Title: Danio rerio asrgl1 – Isoaspartyl peptidase/L-asparaginase

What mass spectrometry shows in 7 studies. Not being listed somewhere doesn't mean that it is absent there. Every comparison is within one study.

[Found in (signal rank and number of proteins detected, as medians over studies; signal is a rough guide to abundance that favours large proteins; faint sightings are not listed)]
retina: rank 290 of 1300 (1 study)
brain: rank 520 of 800 (1 study)
liver: rank 1800 of 5200 (1 study)
sperm: rank 2700 of 4700 (1 study)
embryo: rank 3000 of 5700 (2 studies, 1000 to 5000)
larval trunk: rank 4300 of 6800 (1 study)